# rpsN, 30S ribosomal protein S14 in Rhizobium favelukesii

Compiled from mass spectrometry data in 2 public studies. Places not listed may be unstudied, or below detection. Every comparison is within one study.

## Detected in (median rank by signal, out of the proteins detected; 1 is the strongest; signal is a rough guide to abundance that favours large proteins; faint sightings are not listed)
cultured cells | no. 39 of 3300 (1 study)

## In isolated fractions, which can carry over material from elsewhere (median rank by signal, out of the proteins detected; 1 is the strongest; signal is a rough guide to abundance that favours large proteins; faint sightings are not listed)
cultured cells, cytosol | no. 260 of 1800 (1 study)
cultured cells, membranes | no. 350 of 2800 (1 study)